**orf19.8184 (Mitochondrial 54S ribosomal protein YmL32), Candida albicans**

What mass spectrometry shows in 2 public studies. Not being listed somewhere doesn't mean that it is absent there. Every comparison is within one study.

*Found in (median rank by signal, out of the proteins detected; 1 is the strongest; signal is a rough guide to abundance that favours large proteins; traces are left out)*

cultured cells  rank 1500 of 3300 (1 study)
bone marrow-derived macrophages (Mus musculus with Candida albicans)  rank 5300 of 9300 (1 study)

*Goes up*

Spider medium vs YNB minimal medium — Candida albicans SC5314 cells — 2.4-fold (n=4)